Plasmodium falciparum PF3D7_0808400 Coatomer subunit epsilon, putative

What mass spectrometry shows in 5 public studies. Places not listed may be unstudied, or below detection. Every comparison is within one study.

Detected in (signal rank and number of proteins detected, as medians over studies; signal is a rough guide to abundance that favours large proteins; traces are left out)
- asexual blood stage (Plasmodium falciparum with Homo sapiens) | #910 of 5900 (1 study)
- gametocytes | #840 of 4300 (1 study)
- stage V gametocytes | #700 of 2300 (1 study)
- cultured cells | #930 of 3800 (2 studies, 840 to 1000)
- cultured cells (Plasmodium falciparum with Homo sapiens) | #820 of 2500 (1 study)